Title: Tau class glutathione S-transferase (GSTU37) in Glycine max

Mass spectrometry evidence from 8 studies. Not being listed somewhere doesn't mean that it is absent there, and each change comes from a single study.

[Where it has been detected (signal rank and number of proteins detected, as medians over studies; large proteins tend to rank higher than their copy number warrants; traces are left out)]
seed [rank 390 of 3500 (1 study)]
root [rank 730 of 5500 (1 study)]
leaf [rank 550 of 1800 (4 studies, 180 to 1600)]
leaf (Glycine max with Tetranychus urticae) [rank 440 of 840 (1 study)]
radicle [rank 1300 of 3100 (1 study)]
alternative protein food [rank 1900 of 4300 (1 study)]

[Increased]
first trifoliate leaves of soybean (Williams 82) seedlings grown hydroponically | low phosphate vs high phosphate | 3.2× (n=3)